Title: 4CL4 (4-coumarate--CoA ligase 4) in Arabidopsis thaliana

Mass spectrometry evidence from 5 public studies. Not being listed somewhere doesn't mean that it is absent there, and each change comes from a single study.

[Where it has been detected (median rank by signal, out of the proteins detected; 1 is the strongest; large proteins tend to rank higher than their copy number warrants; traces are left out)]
- embryo	#20 of 1900 (1 study)
- root	#4400 of 7600 (3 studies, 2800 to 5100)

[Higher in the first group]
- Arabidopsis thaliana Col-0 plants; nitrogen starvation vs control with nitrogen: 12-fold (n=4)
- Arabidopsis thaliana plants; nitrogen starvation vs control with nitrogen, in atg5 knockout: 15-fold (n=4)
- Arabidopsis thaliana plants; nitrogen starvation vs control with nitrogen, in atg7 knockout: 4.8-fold (n=4)
- Arabidopsis thaliana plants; nitrogen starvation vs control with nitrogen, in atg8 nine-gene mutant: 12-fold (n=4)

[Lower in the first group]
- roots of 11-day-old Arabidopsis thaliana seedlings; 10 mM KNO3 vs 1 mM KNO3, in Col-0 wild type: 2.9-fold (n=4)
- roots of 11-day-old Arabidopsis thaliana seedlings; 10 mM KNO3 vs 1 mM KNO3, in anac mutant: 3.2-fold (n=3)
- Arabidopsis thaliana plants; carbon starvation vs control with carbon, in atg7 knockout: 3.9-fold (n=4)
- Arabidopsis thaliana plants; carbon starvation vs control with carbon, in atg8 nine-gene mutant: 2.2-fold (n=4)